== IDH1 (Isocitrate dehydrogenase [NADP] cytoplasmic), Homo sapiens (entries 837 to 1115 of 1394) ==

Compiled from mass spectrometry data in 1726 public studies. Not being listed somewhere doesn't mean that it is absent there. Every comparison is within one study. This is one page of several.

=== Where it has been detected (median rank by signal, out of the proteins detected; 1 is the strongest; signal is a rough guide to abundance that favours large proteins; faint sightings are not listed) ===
• inner limiting membrane  no. 460 of 670 (1 study)
• C-33 A cells  no. 660 of 1400 (1 study)
• mammary xenograft tumor (Homo sapiens with Mus musculus)  no. 1600 of 8100 (1 study)
• SW1710 cells  no. 900 of 2500 (1 study)
• CD8+ T cell clones  no. 960 of 2800 (1 study)
• SK-BR-3 cells  no. 1400 of 5600 (3 studies, 380 to 1500)
• 143B cells  no. 1200 of 4500 (1 study)
• lymphoblastoid cells  no. 1100 of 3600 (2 studies, 740 to 1500)
• Flp-In T-REx 293 cells  no. 1700 of 8300 (1 study)
• myotubes  no. 940 of 2500 (3 studies, 630 to 1700)
• amniotic fluid cells  no. 790 of 1800 (3 studies, 700 to 1300)
• HEK293A cells  no. 1200 of 4400 (1 study)
• WaGa cells (Homo sapiens with Merkel cell polyomavirus)  no. 1200 of 4200 (1 study)
• aqueous humor  no. 740 of 1500 (2 studies, 690 to 790)
• type 1 skeletal muscle fibers  no. 840 of 1900 (1 study)
• iPSC-derived skeletal muscle cells  no. 660 of 1200 (1 study)
• MDA-MB-231-LM2 cells  no. 1400 of 5600 (1 study)
• MUTZ-3 cells  no. 1300 of 4200 (1 study)
• PeTa cells  no. 1200 of 3700 (1 study)
• HFE cells  no. 800 of 1700 (1 study)
• outer annulus fibrosus  no. 770 of 1500 (1 study)
• SU.86.86 cells  no. 1800 of 7900 (1 study)
• RC-K8 cells  no. 1800 of 7800 (1 study)
• type 2 skeletal muscle fibers  no. 880 of 1900 (1 study)
• C-28/I2 cells  no. 1200 of 3800 (1 study)
• QBI-293 cells  no. 1700 of 7000 (1 study)
• gastric tumor tissue immune cells  no. 830 of 1600 (1 study)
• hippocampus  no. 1300 of 4100 (4 studies, 550 to 1500)
• occipital cortex  no. 1300 of 3800 (1 study)
• ALL-SIL cells  no. 1200 of 3300 (1 study)
• cerebrospinal fluid  no. 760 of 1300 (2 studies, 660 to 870)
• dentate gyrus  no. 1500 of 4900 (1 study)
• SUP-T1 cells  no. 1200 of 3100 (1 study)
• substantia nigra  no. 1500 of 5000 (2 studies, 1000 to 2000)
• entorhinal cortex  no. 1500 of 4800 (1 study)
• memory T cells  no. 1600 of 5500 (1 study)
• TIG-3 cells  no. 1800 of 6700 (1 study)
• HPB-ALL cells  no. 1200 of 3200 (1 study)
• CA1 region of hippocampus  no. 1600 of 5300 (1 study)
• parietal cortex  no. 1300 of 3700 (1 study)
• KYSE-270 cells  no. 2000 of 8300 (1 study)
• SeAx cells  no. 1300 of 3500 (1 study)
• glioblastoma primary cells  no. 1300 of 3200 (1 study)
• epithelial cells  no. 1200 of 2900 (1 study)
• perirhinal cortex  no. 1600 of 4900 (1 study)
• middle temporal gyrus  no. 1300 of 3200 (1 study)
• NUGC-4 cells  no. 1100 of 2300 (1 study)
• Purkinje cells  no. 1300 of 3400 (1 study)
• KARPAS-45 cells  no. 1300 of 3400 (1 study)
• MCF7-TR cells  no. 820 of 1300 (1 study)
• OVCAR-8 cells  no. 1800 of 6300 (2 studies, 1800 to 1900)
• sensorimotor cortex  no. 1300 of 3200 (1 study)
• CHP-212 cells  no. 1000 of 1900 (1 study)
• JJN-3 cells  no. 2200 of 8400 (1 study)
• intracellular in epithelial cells (Pseudomonas aeruginosa with Homo sapiens)  no. 1600 of 4200 (1 study)
• CD8+ T cells  no. 1200 of 2400 (4 studies, 830 to 1600)
• podocytes  no. 1300 of 2700 (2 studies, 930 to 1600)
• fibroblasts (Homo sapiens with Human betaherpesvirus 5)  no. 2100 of 6900 (1 study)
• HSMM-C3 cells  no. 1600 of 4100 (1 study)
• triple-negative breast cancer cells  no. 1200 of 2300 (1 study)
• HMC3 cells  no. 2400 of 8100 (2 studies, 920 to 3900)
• WPMY-1 cells  no. 1500 of 3100 (1 study)
• MDA-MB-435 cells  no. 1200 of 2000 (1 study)
• cerebellar cortex  no. 1000 of 1500 (1 study)
• N/TERT-1 keratinocytes  no. 2300 of 6900 (1 study)
• regulatory T cells  no. 1500 of 3100 (1 study)
• umbilical cord blood  no. 1300 of 2200 (1 study)
• low-grade serous ovarian cancer cells  no. 1600 of 3400 (1 study)
• bone marrow reticulocytes  no. 1200 of 1700 (1 study)
• P12-ICHIKAWA cells  no. 1600 of 3300 (1 study)
• hTERT-BJ-5ta fibroblasts  no. 1400 of 2300 (1 study)
• HD-MB03 cells  no. 1900 of 4300 (2 studies, 1200 to 2600)
• LN-18 cells  no. 1400 of 2300 (1 study)
• naive T cells  no. 2200 of 5400 (1 study)
• activated CD4+ T cells  no. 1800 of 3400 (1 study)
• motor cortex  no. 1700 of 3000 (1 study)
• thymus  no. 1700 of 3100 (1 study)
• CD3+ T cells  no. 1700 of 3100 (1 study)
• SCC-25 cells  no. 1900 of 3300 (1 study)
• conventional CD4+ T cells  no. 1800 of 3000 (1 study)
• induced regulatory T cells  no. 2000 of 3500 (1 study)

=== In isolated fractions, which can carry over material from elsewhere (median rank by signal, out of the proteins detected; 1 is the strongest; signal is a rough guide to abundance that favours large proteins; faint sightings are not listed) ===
• seminal plasma, extracellular vesicles  no. 7 of 2200 (1 study)
• liver, RIPA-insoluble fraction  no. 17 of 1600 (1 study)
• Caco-2 cells, culture medium  no. 46 of 2100 (2 studies, 19 to 73)
• primary hepatocytes, culture medium  no. 31 of 870 (1 study)
• H3255 cells, culture medium  no. 34 of 840 (1 study)
• HCC4018 cells, culture medium  no. 45 of 1500 (1 study)
• MCF7 cells, cytosol  no. 38 of 810 (1 study)
• fetal cortex cerebroids, cellular CHAPS-soluble fraction  no. 71 of 2700 (1 study)
• SiHa cells, cytoplasm  no. 64 of 2200 (1 study)
• circulating angiogenic cells, culture medium  no. 50 of 1100 (1 study)
• induced pluripotent stem cells, culture medium  no. 60 of 1600 (1 study)
• HepG2 cells, culture medium  no. 52 of 1100 (1 study)
• liver, S9 fraction  no. 46 of 850 (1 study)
• DiFi cells, supermeres  no. 52 of 1100 (2 studies, 23 to 82)
• bronchial epithelial cells, mucus  no. 110 of 4000 (1 study)
• Huh7 cells, culture medium  no. 65 of 1400 (1 study)
• liver, RIPA-soluble fraction  no. 82 of 2200 (1 study)
• gastric mucus, mucus  no. 54 of 970 (1 study)
• LN-308 cells, culture medium  no. 57 of 1100 (1 study)
• iPSC-derived motor neurons, synaptosomes  no. 100 of 3300 (1 study)
• nasal epithelial cells, mucus  no. 120 of 4000 (1 study)
• Huh7 cells, cytoplasm  no. 140 of 5700 (1 study)
• iPSC-derived cardiac fibroblast matrix, decellularized extracellular matrix  no. 150 of 5700 (1 study)
• HCC4011 cells, culture medium  no. 57 of 850 (1 study)
• fibroblasts, cytosol (Homo sapiens with Murine respirovirus)  no. 150 of 5900 (1 study)
• fibroblasts, cytosol  no. 160 of 6100 (1 study)
• U937 cells, culture medium  no. 94 of 2100 (1 study)
• pancreatic ductal adenocarcinoma cells, secretome  no. 120 of 3100 (1 study)
• COLO 205 cells, culture medium  no. 98 of 2200 (1 study)
• DiFi cells, extracellular nanoparticles  no. 76 of 1300 (1 study)
• MIHA cells, extracellular vesicles  no. 89 of 1800 (1 study)
• LS1034 cells, culture medium  no. 160 of 5700 (1 study)
• THP-1 cells, culture medium  no. 97 of 2000 (1 study)
• monocyte-derived macrophages, culture medium  no. 68 of 930 (1 study)
• NCI-H2081 cells, culture medium  no. 85 of 1400 (1 study)
• LNCaP cells, extracellular vesicles  no. 150 of 3800 (1 study)
• engineered vascular tissue, soluble extract  no. 220 of 8100 (1 study)
• HT-29 cells, culture medium  no. 120 of 2200 (1 study)
• iPSC-derived cortical neurons, insoluble fraction  no. 140 of 3200 (1 study)
• pancreatic cancer cells, culture medium  no. 93 of 1300 (1 study)
• LoVo cells, culture medium  no. 120 of 2100 (1 study)
• DOK cells, migrasomes  no. 120 of 2300 (1 study)
• Man-13 embryonic stem cells, culture medium  no. 130 of 2300 (1 study)
• engineered vascular tissue, ECM-enriched extract (guanidine)  no. 240 of 7800 (1 study)
• iPSC-derived astrocytes, culture medium  no. 160 of 3100 (1 study)
• Caco-2 cells, extracellular vesicles  no. 120 of 1700 (1 study)
• A549 cells, culture medium  no. 150 of 2900 (2 studies, 150 to 160)
• retina, lysis buffer extract  no. 200 of 4400 (1 study)
• pancreatic cancer stem cells, culture medium  no. 110 of 1400 (1 study)
• KM12L4a cells, culture medium  no. 160 of 2700 (1 study)
• AGS cells, extracellular vesicles (Homo sapiens with Helicobacter pylori)  no. 120 of 1600 (1 study)
• MIA PaCa-2 cells, soluble fraction  no. 140 of 2000 (1 study)
• HNSCC cell lines, culture medium  no. 180 of 3000 (1 study)
• MOLM-14 cells, extracellular vesicles  no. 180 of 2800 (1 study)
• MDA-MB-468 cells, culture medium  no. 160 of 2400 (1 study)
• bronchial epithelial cells, apical secretome  no. 76 of 500 (1 study)
• iPSC-derived astrocytes, extracellular vesicles  no. 210 of 3600 (1 study)
• IMR-90 cells, soluble fraction  no. 300 of 7100 (1 study)
• naive pluripotent stem cells, chromatin  no. 270 of 5600 (1 study)
• AGS cells, extracellular vesicles  no. 140 of 1400 (1 study)
• SW480 cells, culture medium  no. 220 of 3700 (2 studies, 140 to 300)
• 1411H cells, culture medium  no. 120 of 990 (1 study)
• brain microvascular endothelial cells, extracellular vesicles  no. 150 of 1500 (1 study)
• brain microvascular endothelial cells, culture medium  no. 160 of 1700 (1 study)
• neutrophils, cytosol  no. 150 of 1500 (1 study)
• lung cancer cell lines, culture medium  no. 260 of 4100 (1 study)
• spinal microtissues, culture medium  no. 120 of 830 (1 study)
• HCC4006 cells, culture medium  no. 120 of 850 (1 study)
• MDA-MB-231 cells, culture medium  no. 220 of 2700 (3 studies, 210 to 320)
• placenta, culture medium  no. 83 of 360 (1 study)
• SUIT-2 cells, culture medium  no. 190 of 1900 (1 study)
• foreskin fibroblasts, cytoplasm  no. 340 of 5900 (1 study)
• liver, microsomes  no. 270 of 3800 (1 study)
• liver, mitochondria  no. 100 of 520 (1 study)
• RT4 cells, amyloid fraction  no. 160 of 1300 (1 study)
• 3D bone model, culture medium  no. 220 of 2300 (1 study)
• HepaRG cells, culture medium  no. 73 of 260 (1 study)
• HT-29 cells, extracellular vesicles  no. 230 of 2300 (1 study)
• liver, low-speed pellet  no. 290 of 3600 (1 study)
• K562 cells, NP-40-soluble fraction  no. 360 of 5400 (1 study)
• A431 cells, culture medium  no. 170 of 1100 (1 study)
• glioblastoma cells, culture medium  no. 240 of 2300 (2 studies, 130 to 350)
• HBEC34-KT cells, culture medium  no. 190 of 1400 (1 study)
• MCF10A cells, extracellular vesicles  no. 180 of 1300 (2 studies, 160 to 210)
• trophectoderm stem cells, extracellular vesicles  no. 240 of 2300 (1 study)
• HaCaT cells, culture medium  no. 150 of 890 (2 studies, 120 to 180)
• kidney organoids, cellular fraction  no. 330 of 4100 (1 study)
• pancreatic stellate cells, culture medium  no. 240 of 2100 (1 study)
• MCF-7 cells, extracellular vesicles  no. 250 of 2300 (2 studies, 230 to 270)
• fetal cortex cerebroids, soluble ECM fraction  no. 280 of 2800 (1 study)
• JEG-3 cells, extracellular vesicles (Homo sapiens with Zika virus)  no. 210 of 1600 (1 study)
• COLO 205 cells, extracellular vesicles  no. 240 of 2100 (1 study)
• IMR-90 cells, insoluble fraction  no. 460 of 7300 (1 study)
• pancreatic cancer cell lines, cell surface  no. 320 of 3600 (1 study)
• bronchoalveolar lavage fluid, depleted of abundant proteins  no. 190 of 1200 (2 studies, 170 to 200)
• AsPC-1 cells, culture medium  no. 200 of 1300 (1 study)
• breast cancer cell lines, culture medium  no. 210 of 1500 (1 study)
• urine, extracellular vesicles  no. 200 of 1300 (10 studies, middle half 100 to 280)
• stomach, ultrafiltrate below 10 kDa  no. 230 of 1700 (1 study)
• cerebral organoids, extracellular vesicles  no. 200 of 1300 (1 study)
• iPSC-derived astrocytes, extracellular vesicles (Homo sapiens with JC polyomavirus)  no. 340 of 3600 (1 study)
• appendix, lysosome-enriched fraction  no. 270 of 2100 (1 study)
• pancreatic cancer cell lines, culture medium  no. 320 of 2900 (2 studies, 200 to 430)
• lung fibroblasts, extracellular matrix  no. 170 of 850 (1 study)
• endometrial stromal cells, culture medium  no. 140 of 620 (1 study)
• LoVo cells, extracellular vesicles  no. 260 of 2000 (1 study)
• endothelial cells, soluble fraction  no. 140 of 530 (1 study)
• SW480 cells, extracellular vesicles  no. 240 of 1600 (2 studies, 240 to 250)
• THP-1 macrophages, culture medium  no. 210 of 1200 (1 study)
• blood, depleted of abundant proteins  no. 160 of 710 (1 study)
• angular gyrus, sarkosyl-insoluble fraction  no. 380 of 4000 (1 study)
• lung, soluble fraction  no. 290 of 2300 (1 study)
• blood serum, depleted of abundant proteins  no. 210 of 1200 (1 study)
• HEK293 cells, cytosol  no. 370 of 3500 (1 study)
• glomerulus, cellular fraction  no. 300 of 2300 (1 study)
• HCT116 cells, culture medium  no. 320 of 2400 (2 studies, 220 to 430)
• HPDE cells, culture medium  no. 290 of 2000 (1 study)
• adipocytes, culture medium  no. 260 of 1600 (1 study)
• BEAS-2B cells, cytoplasm  no. 410 of 3800 (1 study)
• colorectal cancer cell lines, culture medium  no. 430 of 4100 (1 study)
• HEK293F cells, cytoplasm  no. 510 of 5700 (1 study)
• PC-3 cells, extracellular vesicles  no. 410 of 3600 (1 study)
• retina, RIPA buffer extract  no. 460 of 4600 (1 study)
• cancer-associated fibroblasts, culture medium  no. 440 of 4100 (1 study)
• virions (Human betaherpesvirus 5 with Homo sapiens)  no. 360 of 2800 (1 study)
• spinal cord, synaptoneurosomes  no. 540 of 5500 (1 study)
• HUVEC, culture medium  no. 410 of 3100 (1 study)
• HEK293F cells, cytosol  no. 400 of 2900 (1 study)
• MDA-MB-231 cells, cytosol  no. 480 of 4200 (1 study)
• fetal cortex cerebroids, insoluble extracellular matrix fraction  no. 380 of 2500 (1 study)
• BxPC-3 cells, culture medium  no. 380 of 2600 (1 study)
• HCT116 cells, cytoplasm  no. 410 of 3000 (2 studies, 310 to 510)
• JEG-3 cells, extracellular vesicles  no. 310 of 1600 (1 study)
• aortic valve, extracellular vesicles  no. 240 of 900 (1 study)
• Jurkat cells, extracellular vesicles  no. 530 of 4600 (1 study)
• skin, cellular extract  no. 300 of 1500 (1 study)
• PANC-1 cells, culture medium  no. 370 of 2200 (2 studies, 370 to 380)
• kidney organoids, extracellular matrix  no. 470 of 3500 (1 study)
• keratinocytes, culture medium  no. 320 of 1600 (1 study)
• MRC-5 cells, extracellular vesicles  no. 230 of 830 (1 study)
• HEK293T cells, REEP5-positive ER membrane vesicles  no. 490 of 3700 (1 study)
• fibroblasts, culture medium  no. 340 of 1700 (1 study)
• virions (Zaire ebolavirus with Homo sapiens)  no. 470 of 3300 (1 study)
• PANC-1 cells, extracellular vesicles  no. 420 of 2500 (1 study)
• SHEP21N cells, membranes  no. 470 of 3200 (1 study)
• colorectal cancer organoids, culture medium  no. 500 of 3700 (1 study)
• H2228 cells, culture medium  no. 310 of 1300 (1 study)
• amniotic fluid, extracellular vesicles  no. 490 of 3400 (3 studies, 280 to 510)
• HT-1197 cells, amyloid fraction  no. 330 of 1500 (1 study)
• myotubes, culture medium  no. 430 of 2500 (1 study)
• platelets, secretome  no. 380 of 1900 (1 study)
• NCCIT cells, membranes  no. 510 of 3400 (1 study)
• cerebral cortex, synaptoneurosomes  no. 640 of 5400 (1 study)
• retina, extracellular vesicles  no. 320 of 1300 (1 study)
• MCF7 cells, nucleus  no. 280 of 980 (1 study)
• H522 cells, culture medium  no. 320 of 1300 (1 study)
• Brodmann area 39 cortex, sarkosyl-insoluble fraction  no. 310 of 1200 (1 study)
• MEG-01 cells, secretome  no. 440 of 2300 (1 study)
• HEK293 cells, culture medium  no. 460 of 2500 (1 study)
• brain, total lysate  no. 300 of 1100 (1 study)
• metastatic melanoma tissue, extracellular vesicles  no. 720 of 6000 (1 study)
• C-33 A cells, cytoplasm  no. 450 of 2300 (1 study)
• dental pulp stem cells, culture medium  no. 450 of 2300 (1 study)
• RKO cells, culture medium  no. 470 of 2200 (1 study)
• MDA-MB-231 cells, extracellular vesicles  no. 460 of 2000 (1 study)
• white matter, extracellular vesicles  no. 610 of 3500 (1 study)
• MIA PaCa-2 cells, culture medium  no. 530 of 2600 (2 studies, 400 to 670)
• aorta, whole extract  no. 470 of 2000 (1 study)
• induced pluripotent stem cells, mitochondria-enriched membranes  no. 610 of 3300 (1 study)
• A549 cells, early endosomes (Homo sapiens with Influenza A virus)  no. 910 of 7400 (1 study)
• ARPE-19 cells, extracellular vesicles  no. 440 of 1700 (1 study)
• A549 cells, late endosomes (Homo sapiens with Influenza A virus)  no. 910 of 7200 (1 study)
• PLB-985 cells, extracellular vesicles  no. 420 of 1500 (1 study)
• retinal pigment epithelium, mitochondria-enriched fraction  no. 710 of 4100 (1 study)
• bone marrow mesenchymal stromal cells, culture medium  no. 490 of 1900 (1 study)
• ascites, extracellular vesicles  no. 610 of 2900 (1 study)
• MDA-MB-231 cells, sheddome supernatant  no. 520 of 2100 (1 study)
• Ewing sarcoma xenograft tumors, plasma membrane (Homo sapiens with Mus musculus)  no. 490 of 1800 (1 study)
• PLB-985 cells, extracellular vesicles (Homo sapiens with Aspergillus fumigatus)  no. 450 of 1500 (1 study)
• hippocampus, RIPA buffer extract  no. 760 of 4200 (1 study)
• HIPEC cells, extracellular vesicles (Homo sapiens with Human betaherpesvirus 5)  no. 560 of 2300 (1 study)
• aorta, anion exchange late peak  no. 480 of 1700 (1 study)
• vascular smooth muscle cells, extracellular vesicles  no. 740 of 3900 (1 study)
• 16HBE14o- cells, microvesicles (Homo sapiens with Mycobacteroides abscessus)  no. 810 of 4500 (1 study)
• HEK293 cells, soluble fraction  no. 800 of 4300 (1 study)
• K562 cells, lysosomal insoluble fraction  no. 740 of 3600 (1 study)
• KG-1a cells, SMA-resistant membranes  no. 650 of 2700 (1 study)
• mesenchymal stromal cells, extracellular vesicles  no. 600 of 2200 (1 study)
• aorta, heparin cation exchange peak  no. 560 of 1900 (1 study)
• HS-5 cells, culture medium  no. 570 of 1900 (1 study)
• HIPEC cells, extracellular vesicles  no. 620 of 2200 (1 study)
• breast adipose tissue, extracellular vesicles  no. 630 of 2300 (1 study)
• blood plasma, depleted of abundant proteins  no. 680 of 2600 (4 studies, 360 to 1000)
• HEK293T cells, extracellular vesicles  no. 870 of 4200 (1 study)
• HCT116 cells, membranes  no. 760 of 3100 (2 studies, 670 to 840)
• ASC52telo cells, extracellular vesicles  no. 930 of 3700 (1 study)
• Expi293F cells, extracellular vesicles  no. 820 of 2900 (1 study)
• 16HBE14o- cells, microvesicles  no. 960 of 3800 (1 study)